Aedes aegypti AaeL_AAEL017075 AAEL017075-PC

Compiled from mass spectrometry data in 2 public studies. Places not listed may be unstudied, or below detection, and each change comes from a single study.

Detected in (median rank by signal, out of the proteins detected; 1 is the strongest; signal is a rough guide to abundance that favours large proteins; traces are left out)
  midgut | #550 of 2900 (1 study)
  Aag-2 cells | #690 of 1400 (1 study)
  Aag-2 cells (Aedes aegypti with Chikungunya virus) | #860 of 1300 (1 study)